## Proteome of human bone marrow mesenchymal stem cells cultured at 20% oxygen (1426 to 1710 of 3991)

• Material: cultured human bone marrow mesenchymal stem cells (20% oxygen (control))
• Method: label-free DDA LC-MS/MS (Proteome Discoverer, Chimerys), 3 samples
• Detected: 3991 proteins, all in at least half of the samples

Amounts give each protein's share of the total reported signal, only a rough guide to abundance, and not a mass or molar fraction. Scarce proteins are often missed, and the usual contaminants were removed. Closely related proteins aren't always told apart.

1426. Phosphoserine aminotransferase (PSAT1) — 57 ppm
1427. Probable ATP-dependent RNA helicase DDX23 (DDX23) — 57 ppm
1428. Histone-arginine methyltransferase CARM1 (CARM1) — 57 ppm
1429. WASH complex subunit 4 (WASHC4) — 57 ppm
1430. Neuronal growth regulator 1 (NEGR1) — 57 ppm
1431. Eukaryotic peptide chain release factor GTP-binding subunit ERF3A (GSPT1) — 56 ppm
1432. Hypoxanthine-guanine phosphoribosyltransferase (HPRT1) — 56 ppm
1433. OCIA domain-containing protein 1 (OCIAD1) — 56 ppm
1434. MICOS complex subunit MIC19 (CHCHD3) — 56 ppm
1435. Protein bicaudal D homolog 2 (BICD2) — 56 ppm
1436. AP-1 complex subunit gamma-1 (AP1G1) — 56 ppm
1437. Intermembrane lipid transfer protein VPS13C (VPS13C) — 56 ppm
1438. Protein CutA (CUTA) — 56 ppm
1439. Transport and Golgi organization protein 1 homolog (MIA3) — 56 ppm
1440. Nicastrin (NCSTN) — 56 ppm
1441. Mannose-1-phosphate guanylyltransferase catalytic subunit beta (GMPPB) — 56 ppm
1442. MMS19 nucleotide excision repair protein homolog (MMS19) — 56 ppm
1443. Condensin complex subunit 1 (NCAPD2) — 56 ppm
1444. Dynactin subunit 3 (DCTN3) — 56 ppm
1445. ATP-dependent RNA helicase DDX18 (DDX18) — 55 ppm
1446. Mitochondrial 2-oxoglutarate/malate carrier protein (SLC25A11) — 55 ppm
1447. Growth factor receptor-bound protein 2 (GRB2) — 55 ppm
1448. Elongator complex protein 1 (ELP1) — 55 ppm
1449. 26S proteasome non-ATPase regulatory subunit 9 (PSMD9) — 55 ppm
1450. Cytoplasmic dynein 1 light intermediate chain 1 (DYNC1LI1) — 55 ppm
1451. Cullin-3 (CUL3) — 55 ppm
1452. Developmentally-regulated GTP-binding protein 1 (DRG1) — 55 ppm
1453. Heme oxygenase 2 (HMOX2) — 55 ppm
1454. Interferon-induced, double-stranded RNA-activated protein kinase (EIF2AK2) — 55 ppm
1455. Zinc transporter SLC39A7 (SLC39A7) — 55 ppm
1456. Nuclear cap-binding protein subunit 1 (NCBP1) — 55 ppm
1457. Actin-related protein 2/3 complex subunit 1A (ARPC1A) — 55 ppm
1458. RNA cytosine C(5)-methyltransferase NSUN2 (NSUN2) — 55 ppm
1459. Core histone macro-H2A.2 (MACROH2A2) — 55 ppm
1460. Complement C4-A (C4A) — 54 ppm
1461. COP9 signalosome complex subunit 7a (COPS7A) — 54 ppm
1462. Alpha-soluble NSF attachment protein (NAPA) — 54 ppm
1463. Aldehyde dehydrogenase family 16 member A1 (ALDH16A1) — 54 ppm
1464. Signal recognition particle 14 kDa protein (SRP14) — 54 ppm
1465. Ubiquitin-like-conjugating enzyme ATG3 (ATG3) — 54 ppm
1466. Phosphatidylinositol-3-phosphatase SAC1 (SACM1L) — 54 ppm
1467. Tubulin gamma-1 chain (TUBG1) — 54 ppm
1468. Tubulin--tyrosine ligase-like protein 12 (TTLL12) — 54 ppm
1469. Signal transducer and activator of transcription 3 (STAT3) — 54 ppm
1470. Protocadherin Fat 1 (FAT1) — 54 ppm
1471. Protein unc-45 homolog A (UNC45A) — 54 ppm
1472. Peroxisomal acyl-coenzyme A oxidase 1 (ACOX1) — 54 ppm
1473. Ribosomal protein eL22-like (RPL22L1) — 54 ppm
1474. Putative ATP-dependent RNA helicase DHX57 (DHX57) — 53 ppm
1475. Chondroitin sulfate synthase 2 (CHPF) — 53 ppm
1476. NADH dehydrogenase [ubiquinone] 1 beta subcomplex subunit 4 (NDUFB4) — 53 ppm
1477. Procathepsin L (CTSL) — 53 ppm
1478. Secernin-1 (SCRN1) — 53 ppm
1479. Anaphase-promoting complex subunit 2 (ANAPC2) — 53 ppm
1480. Serine/arginine-rich splicing factor 4 (SRSF4) — 53 ppm
1481. Alpha-aminoadipic semialdehyde synthase, mitochondrial (AASS) — 53 ppm
1482. Alpha-tocopherol transfer protein-like (TTPAL) — 53 ppm
1483. Aldo-keto reductase family 1 member C3 (AKR1C3) — 53 ppm
1484. Sulfite oxidase, mitochondrial (SUOX) — 53 ppm
1485. Scaffold attachment factor B1 (SAFB) — 53 ppm
1486. Charged multivesicular body protein 1b (CHMP1B) — 53 ppm
1487. LRP chaperone MESD (MESD) — 52 ppm
1488. Heme-binding protein 1 (HEBP1) — 52 ppm
1489. Mitotic checkpoint protein BUB3 (BUB3) — 52 ppm
1490. Testis-expressed protein 10 (TEX10) — 52 ppm
1491. Guanine nucleotide-binding protein G(q) subunit alpha (GNAQ) — 52 ppm
1492. Cyclin-dependent kinase 11B (CDK11B) — 52 ppm
1493. Probable bifunctional dTTP/UTP pyrophosphatase/methyltransferase protein (ASMTL) — 52 ppm
1494. Inositol hexakisphosphate and diphosphoinositol-pentakisphosphate kinase 2 (PPIP5K2) — 52 ppm
1495. Signal transducer and activator of transcription 6 (STAT6) — 52 ppm
1496. Ras GTPase-activating protein 3 (RASA3) — 52 ppm
1497. Cell surface hyaluronidase CEMIP2 (CEMIP2) — 52 ppm
1498. Peptidyl-prolyl cis-trans isomerase F, mitochondrial (PPIF) — 52 ppm
1499. ELKS/Rab6-interacting/CAST family member 1 (ERC1) — 52 ppm
1500. DnaJ homolog subfamily B member 1 (DNAJB1) — 52 ppm
1501. Small ribosomal subunit protein mS34 (MRPS34) — 51 ppm
1502. Thyroid hormone receptor-associated protein 3 (THRAP3) — 51 ppm
1503. Transcriptional activator protein Pur-alpha (PURA) — 51 ppm
1504. Argininosuccinate lyase (ASL) — 51 ppm
1505. Ketosamine-3-kinase (FN3KRP) — 51 ppm
1506. G-rich sequence factor 1 (GRSF1) — 51 ppm
1507. Ras-related C3 botulinum toxin substrate 2 (RAC2) — 51 ppm
1508. Lysosomal Pro-X carboxypeptidase (PRCP) — 51 ppm
1509. Endothelial differentiation-related factor 1 (EDF1) — 51 ppm
1510. Superoxide dismutase [Mn], mitochondrial (SOD2) — 51 ppm
1511. Rab GTPase-binding effector protein 1 (RABEP1) — 51 ppm
1512. Chromodomain-helicase-DNA-binding protein 4 (CHD4) — 50 ppm
1513. Nardilysin (NRDC) — 50 ppm
1514. Double-stranded RNA-specific adenosine deaminase (ADAR) — 50 ppm
1515. Probable cysteine--tRNA ligase, mitochondrial (CARS2) — 50 ppm
1516. MAP kinase-activated protein kinase 2 (MAPKAPK2) — 50 ppm
1517. Structural maintenance of chromosomes protein 3 (SMC3) — 50 ppm
1518. Gamma-soluble NSF attachment protein (NAPG) — 50 ppm
1519. Protein phosphatase 1G (PPM1G) — 50 ppm
1520. Reticulon-3 (RTN3) — 50 ppm
1521. N-alpha-acetyltransferase 50 (NAA50) — 50 ppm
1522. RNA 3'-terminal phosphate cyclase (RTCA) — 50 ppm
1523. Phosphatidylinositol 4-kinase alpha (PI4KA) — 50 ppm
1524. Small nuclear ribonucleoprotein Sm D2 (SNRPD2) — 50 ppm
1525. Alpha-1,2-mannosyltransferase ALG9 (ALG9) — 50 ppm
1526. Large proline-rich protein BAG6 (BAG6) — 50 ppm
1527. Bifunctional methylenetetrahydrofolate dehydrogenase/cyclohydrolase, mitochondrial (MTHFD2) — 50 ppm
1528. Protein PRRC1 (PRRC1) — 50 ppm
1529. Collagen alpha-2(V) chain (COL5A2) — 50 ppm
1530. Interferon-inducible double-stranded RNA-dependent protein kinase activator A (PRKRA) — 50 ppm
1531. Tetratricopeptide repeat protein 9C (TTC9C) — 49 ppm
1532. Deoxycytidine kinase (DCK) — 49 ppm
1533. Conserved oligomeric Golgi complex subunit 5 (COG5) — 49 ppm
1534. Histamine N-methyltransferase (HNMT) — 49 ppm
1535. Pyridoxal-dependent decarboxylase domain-containing protein 1 (PDXDC1) — 49 ppm
1536. Charged multivesicular body protein 4b (CHMP4B) — 49 ppm
1537. Actin-related protein 2/3 complex subunit 5-like protein (ARPC5L) — 49 ppm
1538. 1-phosphatidylinositol 4,5-bisphosphate phosphodiesterase delta-1 (PLCD1) — 49 ppm
1539. Casein kinase II subunit beta (CSNK2B) — 49 ppm
1540. Ubiquitin carboxyl-terminal hydrolase 7 (USP7) — 49 ppm
1541. Mitochondrial-processing peptidase subunit beta (PMPCB) — 49 ppm
1542. Serine beta-lactamase-like protein LACTB, mitochondrial (LACTB) — 49 ppm
1543. Glutathione S-transferase 3, mitochondrial (MGST3) — 49 ppm
1544. Collectin-12 (COLEC12) — 49 ppm
1545. Transmembrane emp24 domain-containing protein 2 (TMED2) — 49 ppm
1546. Alpha-crystallin B chain (CRYAB) — 49 ppm
1547. NADH dehydrogenase [ubiquinone] 1 alpha subcomplex subunit 5 (NDUFA5) — 48 ppm
1548. Charged multivesicular body protein 4a (CHMP4A) — 48 ppm
1549. Large ribosomal subunit protein mL43 (MRPL43) — 48 ppm
1550. Eukaryotic translation initiation factor 3 subunit M (EIF3M) — 48 ppm
1551. Uridine 5'-monophosphate synthase (UMPS) — 48 ppm
1552. Beta-hexosaminidase subunit alpha (HEXA) — 48 ppm
1553. Protein RCC2 (RCC2) — 48 ppm
1554. [F-actin]-monooxygenase MICAL1 (MICAL1) — 48 ppm
1555. Lysophosphatidylserine lipase ABHD12 (ABHD12) — 48 ppm
1556. N-sulphoglucosamine sulphohydrolase (SGSH) — 48 ppm
1557. Contactin-associated protein 1 (CNTNAP1) — 48 ppm
1558. ATP synthase F(1) complex subunit delta, mitochondrial (ATP5F1D) — 48 ppm
1559. GMP reductase 2 (GMPR2) — 48 ppm
1560. ADP-ribosylation factor-like protein 3 (ARL3) — 47 ppm
1561. Cytochrome b-c1 complex subunit 8 (UQCRQ) — 47 ppm
1562. Importin subunit alpha-1 (KPNA2) — 47 ppm
1563. DNA-directed RNA polymerase II subunit RPB1 (POLR2A) — 47 ppm
1564. Endoplasmic reticulum transmembrane helix translocase (ATP13A1) — 47 ppm
1565. High mobility group protein HMG-I/HMG-Y (HMGA1) — 47 ppm
1566. Lamina-associated polypeptide 2, isoform alpha (TMPO) — 47 ppm
1567. Calcium uniporter protein, mitochondrial (MCU) — 47 ppm
1568. Matrix remodeling-associated protein 8 (MXRA8) — 47 ppm
1569. WD40 repeat-containing protein SMU1 (SMU1) — 47 ppm
1570. Serine/threonine-protein phosphatase 2A 55 kDa regulatory subunit B alpha isoform (PPP2R2A) — 47 ppm
1571. GDP-L-fucose synthase (GFUS) — 47 ppm
1572. V-type proton ATPase 116 kDa subunit a 1 (ATP6V0A1) — 47 ppm
1573. Ras-related protein Rab-13 (RAB13) — 47 ppm
1574. Nucleotide exchange factor SIL1 (SIL1) — 47 ppm
1575. COP9 signalosome complex subunit 3 (COPS3) — 46 ppm
1576. PRA1 family protein 2 (PRAF2) — 46 ppm
1577. Ras GTPase-activating protein-binding protein 2 (G3BP2) — 46 ppm
1578. Transcription factor BTF3 homolog 4 (BTF3L4) — 46 ppm
1579. Vacuolar protein sorting-associated protein 4A (VPS4A) — 46 ppm
1580. Ubiquitin carboxyl-terminal hydrolase 15 (USP15) — 46 ppm
1581. Gamma-interferon-inducible protein 16 (IFI16) — 46 ppm
1582. Golgi-associated PDZ and coiled-coil motif-containing protein (GOPC) — 46 ppm
1583. Protein PBDC1 (PBDC1) — 46 ppm
1584. Peptidyl-prolyl cis-trans isomerase H (PPIH) — 46 ppm
1585. Ephrin type-A receptor 2 (EPHA2) — 46 ppm
1586. Heat shock 70 kDa protein 13 (HSPA13) — 46 ppm
1587. Coronin-2B (CORO2B) — 46 ppm
1588. Stromal cell-derived factor 2-like protein 1 (SDF2L1) — 46 ppm
1589. 182 kDa tankyrase-1-binding protein (TNKS1BP1) — 46 ppm
1590. Large ribosomal subunit protein eL43 (RPL37A) — 45 ppm
1591. Glutamine-dependent NAD(+) synthetase (NADSYN1) — 45 ppm
1592. NADH dehydrogenase [ubiquinone] 1 beta subcomplex subunit 10 (NDUFB10) — 45 ppm
1593. ATP-dependent RNA helicase DDX50 (DDX50) — 45 ppm
1594. Exocyst complex component 7 (EXOC7) — 45 ppm
1595. Clathrin interactor 1 (CLINT1) — 45 ppm
1596. Thrombospondin-2 (THBS2) — 45 ppm
1597. Isocitrate dehydrogenase [NAD] subunit gamma, mitochondrial (IDH3G) — 45 ppm
1598. Guanylate-binding protein 1 (GBP1) — 45 ppm
1599. Enhancer of rudimentary homolog (ERH) — 45 ppm
1600. Transmembrane protein 119 (TMEM119) — 45 ppm
1601. Large ribosomal subunit protein eL37 (RPL37) — 45 ppm
1602. AP-2 complex subunit sigma (AP2S1) — 45 ppm
1603. Formin-like protein 3 (FMNL3) — 44 ppm
1604. NADH dehydrogenase [ubiquinone] 1 alpha subcomplex subunit 10, mitochondrial (NDUFA10) — 44 ppm
1605. Iron-responsive element-binding protein 2 (IREB2) — 44 ppm
1606. Density-regulated protein (DENR) — 44 ppm
1607. Protein transport protein Sec61 subunit beta (SEC61B) — 44 ppm
1608. DnaJ homolog subfamily A member 2 (DNAJA2) — 44 ppm
1609. tRNA endonuclease ANKZF1 (ANKZF1) — 44 ppm
1610. C-terminal-binding protein 1 (CTBP1) — 44 ppm
1611. Glutathione S-transferase Mu 1 (GSTM1) — 44 ppm
1612. ATP-dependent RNA helicase DDX42 (DDX42) — 44 ppm
1613. Schlafen family member 5 (SLFN5) — 44 ppm
1614. E3 ubiquitin-protein ligase HECTD1 (HECTD1) — 44 ppm
1615. GPI-anchor transamidase component PIGT (PIGT) — 44 ppm
1616. General transcription factor IIH subunit 4 (GTF2H4) — 44 ppm
1617. Myosin-14 (MYH14) — 44 ppm
1618. Sorting nexin-1 (SNX1) — 44 ppm
1619. Serine/threonine-protein kinase MRCK beta (CDC42BPB) — 44 ppm
1620. Mitotic spindle assembly checkpoint protein MAD1 (MAD1L1) — 44 ppm
1621. Neprilysin (MME) — 43 ppm
1622. Omega-amidase NIT2 (NIT2) — 43 ppm
1623. Eukaryotic translation initiation factor 3 subunit K (EIF3K) — 43 ppm
1624. Gamma-glutamyl hydrolase (GGH) — 43 ppm
1625. PDZ and LIM domain protein 2 (PDLIM2) — 43 ppm
1626. Phospholipase A-2-activating protein (PLAA) — 43 ppm
1627. CAP-Gly domain-containing linker protein 1 (CLIP1) — 43 ppm
1628. Asparagine synthetase [glutamine-hydrolyzing] (ASNS) — 43 ppm
1629. Trafficking protein particle complex subunit 3 (TRAPPC3) — 43 ppm
1630. Delta(14)-sterol reductase LBR (LBR) — 43 ppm
1631. 5'-AMP-activated protein kinase catalytic subunit alpha-1 (PRKAA1) — 43 ppm
1632. Replication factor C subunit 2 (RFC2) — 43 ppm
1633. Ras-related protein Rab-1B (RAB1B) — 43 ppm
1634. Large ribosomal subunit protein uL15m (MRPL15) — 43 ppm
1635. Sterol-4-alpha-carboxylate 3-dehydrogenase, decarboxylating (NSDHL) — 43 ppm
1636. 7-dehydrocholesterol reductase (DHCR7) — 43 ppm
1637. ATP-binding cassette sub-family F member 3 (ABCF3) — 43 ppm
1638. Structural maintenance of chromosomes protein 1A (SMC1A) — 43 ppm
1639. Translocation protein SEC62 (SEC62) — 43 ppm
1640. Signal transducer and activator of transcription 2 (STAT2) — 43 ppm
1641. Damage-control phosphatase ARMT1 (ARMT1) — 43 ppm
1642. Mitochondrial import receptor subunit TOM34 (TOMM34) — 43 ppm
1643. Gap junction alpha-1 protein (GJA1) — 43 ppm
1644. FAD synthase (FLAD1) — 42 ppm
1645. Catenin alpha-2 (CTNNA2) — 42 ppm
1646. Translocon-associated protein subunit gamma (SSR3) — 42 ppm
1647. Leucine-zipper-like transcriptional regulator 1 (LZTR1) — 42 ppm
1648. Histone deacetylase complex subunit SAP18 (SAP18) — 42 ppm
1649. Peptidyl-prolyl cis-trans isomerase C (PPIC) — 42 ppm
1650. NSFL1 cofactor p47 (NSFL1C) — 42 ppm
1651. Ubiquitin carboxyl-terminal hydrolase isozyme L3 (UCHL3) — 42 ppm
1652. Programmed cell death protein 10 (PDCD10) — 42 ppm
1653. NBAS subunit of NRZ tethering complex (NBAS) — 42 ppm
1654. Phospholipid phosphatase 3 (PLPP3) — 42 ppm
1655. Tensin-1 (TNS1) — 42 ppm
1656. Cysteine and glycine-rich protein 1 (CSRP1) — 41 ppm
1657. ATP-dependent RNA helicase DHX29 (DHX29) — 41 ppm
1658. EARP and GARP complex-interacting protein 1 (EIPR1) — 41 ppm
1659. Ribosome biogenesis protein BRX1 homolog (BRIX1) — 41 ppm
1660. Protein SEC13 homolog (SEC13) — 41 ppm
1661. COP9 signalosome complex subunit 8 (COPS8) — 41 ppm
1662. Ataxin-10 (ATXN10) — 41 ppm
1663. Semaphorin-7A (SEMA7A) — 41 ppm
1664. Ras-related protein Rab-32 (RAB32) — 41 ppm
1665. Protein DEK (DEK) — 41 ppm
1666. Beta-2-syntrophin (SNTB2) — 41 ppm
1667. Superkiller complex protein 2 (SKIC2) — 41 ppm
1668. DNA topoisomerase 2-beta (TOP2B) — 41 ppm
1669. Engulfment and cell motility protein 2 (ELMO2) — 41 ppm
1670. ATP synthase F(0) complex subunit f, mitochondrial (ATP5MF) — 41 ppm
1671. V-type proton ATPase subunit D (ATP6V1D) — 41 ppm
1672. Periostin (POSTN) — 41 ppm
1673. Mitochondrial import receptor subunit TOM40 homolog (TOMM40) — 41 ppm
1674. Vitamin K-dependent gamma-carboxylase (GGCX) — 41 ppm
1675. Homeobox protein cut-like 1 (CUX1) — 41 ppm
1676. ADP-ribosylation factor-like protein 1 (ARL1) — 41 ppm
1677. Phosphoglycerate kinase 2 (PGK2) — 41 ppm
1678. Inhibitor of nuclear factor kappa-B kinase subunit beta (IKBKB) — 41 ppm
1679. Protein mago nashi homolog 2 (MAGOHB) — 41 ppm
1680. LIM and cysteine-rich domains protein 1 (LMCD1) — 40 ppm
1681. PRKC apoptosis WT1 regulator protein (PAWR) — 40 ppm
1682. Polyribonucleotide nucleotidyltransferase 1, mitochondrial (PNPT1) — 40 ppm
1683. Thioredoxin-related transmembrane protein 1 (TMX1) — 40 ppm
1684. Rho GTPase-activating protein 12 (ARHGAP12) — 40 ppm
1685. DnaJ homolog subfamily C member 11 (DNAJC11) — 40 ppm
1686. E3 SUMO-protein ligase RanBP2 (RANBP2) — 40 ppm
1687. HBS1-like protein (HBS1L) — 40 ppm
1688. PAX3- and PAX7-binding protein 1 (PAXBP1) — 40 ppm
1689. 1-phosphatidylinositol 4,5-bisphosphate phosphodiesterase beta-3 (PLCB3) — 40 ppm
1690. RNA-binding protein 42 (RBM42) — 39 ppm
1691. Methylosome subunit pICln (CLNS1A) — 39 ppm
1692. Vacuolar protein sorting-associated protein 26A (VPS26A) — 39 ppm
1693. Epidermal growth factor receptor (EGFR) — 39 ppm
1694. Spliceosome associated factor 3, U4/U6 recycling protein (SART3) — 39 ppm
1695. IST1 homolog (IST1) — 39 ppm
1696. Helicase MOV-10 (MOV10) — 39 ppm
1697. Polypeptide N-acetylgalactosaminyltransferase 5 (GALNT5) — 39 ppm
1698. PDZ domain-containing protein GIPC1 (GIPC1) — 39 ppm
1699. Large ribosomal subunit protein bL17m (MRPL17) — 39 ppm
1700. Small subunit processome component 20 homolog (UTP20) — 39 ppm
1701. Neurolysin, mitochondrial (NLN) — 39 ppm
1702. DNA-directed RNA polymerases I, II, and III subunit RPABC1 (POLR2E) — 39 ppm
1703. Lipoamide acyltransferase component of branched-chain alpha-keto acid dehydrogenase complex, mitochondrial (DBT) — 39 ppm
1704. V-type proton ATPase subunit C 1 (ATP6V1C1) — 39 ppm
1705. D-aminoacyl-tRNA deacylase 1 (DTD1) — 39 ppm
1706. Large ribosomal subunit protein mL53 (MRPL53) — 39 ppm
1707. UBX domain-containing protein 6 (UBXN6) — 39 ppm
1708. Torsin-1A (TOR1A) — 38 ppm
1709. Inorganic pyrophosphatase 2, mitochondrial (PPA2) — 38 ppm
1710. Exostosin-2 (EXT2) — 38 ppm